Bisphosphoglyceric acid

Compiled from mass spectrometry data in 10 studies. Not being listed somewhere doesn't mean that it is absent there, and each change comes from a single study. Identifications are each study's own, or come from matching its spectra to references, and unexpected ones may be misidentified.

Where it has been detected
- cultured cells (Escherichia coli) [2 studies]
- brain (Mus musculus) [2 studies]
- cultured cells (Acinetobacter johnsonii) [1 study]
- cultured cells (Acinetobacter radioresistens) [1 study]
- blood serum (Homo sapiens) [1 study]
- kidney (Mus musculus) [1 study]
- bone marrow-derived macrophages (Mus musculus) [1 study]
- red blood cells (Mus musculus) [1 study]
- blood plasma (Mus musculus) [1 study]
- duodenum (Rattus norvegicus) [1 study]
- ileum (Rattus norvegicus) [1 study]
- cultured cells (Salmonella enterica) [1 study]

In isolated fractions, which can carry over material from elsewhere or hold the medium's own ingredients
- cultured cells, culture medium (Acinetobacter johnsonii) [1 study]
- cultured cells, culture medium (Acinetobacter radioresistens) [1 study]
- cultured cells, culture medium (Escherichia coli) [1 study]